**LOC100788357 (Tr-type G domain-containing protein) in Glycine max [I1MJ86]**

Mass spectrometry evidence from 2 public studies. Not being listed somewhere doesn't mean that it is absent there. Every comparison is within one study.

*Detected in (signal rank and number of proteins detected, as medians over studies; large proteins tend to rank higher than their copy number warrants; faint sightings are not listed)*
  tofu: #52 of 1300 (1 study)
  miso (microbial community with Glycine max): #61 of 1200 (1 study)
  tempeh (microbial community with Glycine max): #140 of 1100 (1 study)
  leaf (Glycine max with Tetranychus urticae): #160 of 840 (1 study)